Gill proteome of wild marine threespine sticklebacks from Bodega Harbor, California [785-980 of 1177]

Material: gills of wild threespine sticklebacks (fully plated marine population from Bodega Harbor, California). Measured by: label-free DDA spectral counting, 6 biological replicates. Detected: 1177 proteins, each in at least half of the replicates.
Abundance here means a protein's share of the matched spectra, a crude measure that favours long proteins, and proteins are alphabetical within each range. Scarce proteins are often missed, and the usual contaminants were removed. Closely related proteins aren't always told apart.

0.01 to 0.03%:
Adenylosuccinate synthetase (ADSSL1); Transcription factor BTF3 / Basal transcription factor 3 (BTF3); Cathepsin Z (G3N5R7); Chromatin target of PRMT1 protein (G3N5V8); 60S ribosomal protein L18A (G3N640); Asparaginyl-tRNA synthetase cytoplasmic (G3N6B1); Puromycin-sensitive aminopeptidase (G3N6B7); ADP-ribosylation factor 3 (G3N6N6); GrpE co-chaperone homolog (G3N7F9); High mobility group protein B2 (G3N886); NACHT domain-containing protein (G3N982); Integrin beta (G3N9V8); Ras suppressor protein 1 (G3NA14); Laminin subunit gamma-2 (G3NA51); Kallikrein 8 (G3NAQ3); Beta-centractin (G3NB86); NADH dehydrogenase [ubiquinone] iron-sulfur protein 5 (G3NBA2); Crystallin J1B (G3NBJ1); Endophilin-B1 (G3NBL3); 60S ribosomal protein L36 (G3NBM8); Poly(A) binding protein, nuclear 1 (G3NBX4); Peptidyl-prolyl cis-trans isomerase F (G3NCD1); Alanine aminotransferase 2-like (G3NDB1); Histone H2B (G3NE08); Chloride intracellular channel protein 1 (G3NEM3); Collagen alpha-1 type II chain (G3NFI8); Thioredoxin-dependent peroxide reductase (G3NFN1); Brain protein 44 (G3NG28); RNA-binding protein 39 (G3NGG6); Alcohol dehydrogenase (G3NH06).
Coiled-coil domain-containing protein 72 (G3NH63); 60S acidic ribosomal protein P1 (G3NIT7); Charged multivesicular body protein 2a (G3NIW2); Proteasome subunit alpha type (G3NJ18); Dynein light chain 2 cytoplasmic (G3NJ23); 60S ribosomal protein L5 (G3NJR1); CD2-associated protein (G3NJU9); Charged multivesicular body protein 5 (G3NJX4); NADH dehydrogenase [ubiquinone] flavoprotein 1, mitochondrial (G3NJY5); Peptidyl-prolyl cis-trans isomerase FKBP1B (G3NK83); Heterogeneous nuclear ribonucleoprotein A3 (G3NKR3); Complement factor D (G3NKU7); 28 kDa heat- and acid-stable phosphoprotein (G3NL85); Heterogeneous nuclear ribonucleoprotein U (G3NLG7); Poly(U)-binding-splicing factor PUF60 (G3NLL1); Ribosome-binding protein 1 (G3NLP1); Reticulocalbin 1 (G3NLU0); Protein-arginine deiminase type-2 (G3NLZ3); Methylcrotonoyl-CoA carboxylase beta chain (G3NM83); Tubulointerstitial nephritis antigen-like (G3NMG2); Integrin beta (G3NMX5); Abl interactor 1 (G3NN39); Alpha-2-macroglobulin (G3NNM8); Enhancer of rudimentary homolog (G3NP05); SNW domain-containing protein 1 (G3NP39); ATP-dependent Clp protease proteolytic subunit (G3NPM9); Fetuin-B (G3NQ86); U5 small nuclear ribonucleoprotein 40 kDa protein (G3NQ98); Proteasome regulatory subunit 10B / ATPase 6 (G3NQM7); Protein NDRG1 / N-myc downstream-regulated 1 (G3NRD6).
Neural cell adhesion molecule 1 (G3NRG5); Transketolase (G3NRH9); Eukaryotic translation initiation factor 2 subunit 2 (G3NRY2); small monomeric GTPase (G3NS61); Peptidyl-prolyl cis-trans isomerase FKBP10 (G3NSP8); C-1-tetrahydrofolate synthase cytoplasmic (G3NTC1); Fetuin-B (G3NTI7); Cytosolic 5'-nucleotidase 1A (G3NU56); Hydroxymethylglutaryl-CoA lyase (G3NVU9); Maleylacetoacetate isomerase (G3NY66); PDZ and LIM domain protein 5 (G3NY82); ATP synthase subunit f (G3NYB9); Eukaryotic translation initiation factor 4E (G3NYE6); Succinyl-CoA ligase (G3NZ84); 3'(2')5'-bisphosphate nucleotidase 1 (G3NZG8); Myosin light chain 9 (G3NZN3); Troponin I (G3P0D8); NADH dehydrogenase [ubiquinone] 1 beta subcomplex subunit 1 (G3P0J1); NADH dehydrogenase [ubiquinone] 1 alpha 10 (G3P0W0); Tripeptidyl-peptidase 1 (G3P125); Polymerase I and transcript release factor (G3P186); Eukaryotic translation initiation factor 2 subunit 1 (G3P1A2); Protein NipSnap homolog 2 (G3P298); Sorting nexin-3 (G3P2G3); Nucleolin (G3P2Q4); Isocitrate dehydrogenase (G3P313); Actin-capping protein CapZ subunit alpha (G3P3C4); Phosphoglycolate phosphatase (G3P3F3); Serine/threonine-protein phosphatase 2A 65 kDa regulatory subunit A beta isoform (G3P3K4); Cystathionine gamma-lyase (G3P4A1).
Parvalbumin beta 2 (G3P4E3); Sodium/potassium-transporting ATPase subunit alpha (G3P4Q7); RAC1 / Ras-related C3 botulinum toxin substrate 1 (G3P4S1); Dolichyl-diphosphooligosaccharide-protein glycosyltransferase subunit 1 (G3P550); Vitellogenin 2 (G3P5E5); LIM domain-containing protein 2 (G3P5P8); U1 small nuclear ribonucleoprotein A (G3P5Y3); Tributyltin binding glycoprotein type 1 (G3P628); Isocitrate dehydrogenase (G3P7T8); Zyxin (G3P7U0); Mitochondrial import inner membrane translocase subunit Tim13-A (G3P846); Actin, alpha (G3P862); Adenylosuccinate synthetase (G3P8G3); 2-oxoglutarate dehydrogenase complex component E2 (G3P8K8); Nuclear ubiquitous casein and cyclin-dependent kinases substrate (G3PAA6); Pyrroline-5-carboxylate reductase (G3PAU0); Sulfotransferase (G3PB11); 45 kDa calcium-binding protein (G3PB78); RNA-binding protein with serine-rich domain 1-B (G3PBB1); Tropomyosin alpha-1 chain (G3PBG3); Coronin 7 (G3PBH3); Heme-binding protein 2 (G3PBN8); Integrin-linked protein kinase (G3PBP9); Pyruvate dehydrogenase protein X component (G3PC07); Laminin subunit beta-3 (G3PCM1); Ubiquitin-conjugating enzyme E2 variant 1 (G3PDF5); Splicing factor 3A subunit 1 (G3PDS4); Calcium-binding protein p22 (G3PEU3); Extracellular matrix protein 1 (G3PF08); Trans-sialidase like protein (G3PF28).
Septin-9 (G3PF99); Far upstream element-binding protein 2 (G3PFQ2); Pinin / Desmosome-associated protein (G3PFS1); NADH dehydrogenase [ubiquinone] 1 beta subcomplex subunit 3 (G3PFS9); Uncharacterized protein (G3PG45); Galectin 1 (G3PGH4); Fucolectin 7 (G3PGN9); Dual specificity mitogen-activated protein kinase kinase 2 (G3PGT3); Serine protease 57 (G3PHK6); trypsin (G3PHP1); ATP synthase subunit delta (G3PHY1); Protein LEG1 homolog (G3PHZ7); Syntaxin-7 (G3PI37); Serine/threonine-protein kinase VRK1 (G3PIA5); Tubulin beta-2A chain (G3PIG1); RNA-binding protein 8A (G3PII4); Delta(35)-Delta(24)-dienoyl-CoA isomerase (G3PIL5); Glutathione peroxidase (G3PIX6); Nucleolysin TIA-1 isoform p40 (G3PIZ9); Ras-related protein Rab-11B (G3PJ21); Cathepsin K (G3PJI1); Myosin-binding protein C fast-type (G3PJP5); Cathepsin S, ortholog 2, tandem duplicate 2 (G3PJR0); Eukaryotic translation initiation factor 4 gamma 1 (G3PJV2); Histone H1 (G3PL95); Crystallin J1C (G3PM26); Histone-binding protein RBBP4-like N-terminal domain-containing protein (G3PNN6); Cystathionine beta-synthase (G3PNY1); V-type proton ATPase subunit B 2 (G3PNZ9); Stomatin-like protein 2, mitochondrial (G3PP16).
Glutathione S-transferase theta-1 (G3PPE7); Proteasome non-ATPase regulatory subunit 3 (G3PPJ1); Eukaryotic translation initiation factor 1B (G3PPW8); Heat shock 40 kDa protein DnaJ-like A2 (G3PPX8); RNA-binding protein FUS (G3PPY7); Endophilin-A1 (G3PRJ5); Glutathione peroxidase (G3PRN6); Nucleobindin-2 (G3PSM5); Nucleolysin TIA-1 isoform p40 (G3PTB1); Complement factor H-related protein 1 (G3PUF6); Alpha-synuclein (G3PW48); Electron transfer flavoprotein-ubiquinone oxidoreductase (G3PWD3); NADH dehydrogenase [ubiquinone] flavoprotein 2 (G3PWJ1); NADH dehydrogenase [ubiquinone] iron-sulfur protein 3 (G3PZD5); Aminoacyl tRNA synthase complex-interacting multifunctional protein 1 (G3PZT1); NADH dehydrogenase [ubiquinone] 1 beta subcomplex subunit 6 (G3Q038); Neuroblast differentiation-associated protein AHNAK (G3Q0J5); Long-chain-fatty-acid--CoA ligase (G3Q0K0); Coatomer subunit alpha (G3Q0R8); Pre-mRNA-processing factor 19 (G3Q1K0); Myozenin-2 (G3Q1S1); Septin (G3Q2C9); PDZ and LIM domain protein 7 (G3Q303); Clathrin light chain B (G3Q310); Lamin-B1 (G3Q329); Purine nucleoside phosphorylase (G3Q5E6); Prefoldin subunit 2 (G3Q5L3); Very long-chain specific acyl-CoA dehydrogenase (G3Q6N8); Vigilin (G3Q6S7); Protein S100-P (G3Q9D9).
Single-stranded DNA-binding protein (G3Q9G8); Heat shock 47 kDa protein / Serpin H1 / Collagen binding protein 1 (G3Q9Q7); Calpain small subunit 1 (G3Q9T3); Clathrin heavy chain 1 (G3Q9Y8); ATP synthase subunit g (G3Q9Y9); Endonuclease domain-containing 1 protein (G3QAD6); Pyruvate dehydrogenase complex component E2 (G3QBP3); Peroxiredoxin-4 (G3QBS9); Membrane-associated progesterone receptor component 1 (G3QC80); Hexokinase-2 (G3QC88); HN1-like protein (I7LRE8); U6 snRNA-associated Sm-like protein LSm3 (LSM3); 60S ribosomal protein L19 (RPL19); 60S ribosomal protein L37A (RPL37A); U1 small nuclear ribonucleoprotein C (U1 snRNP C) (U1-C) (U1C) (SNRPC); Tubulin alpha chain (TUBA4B).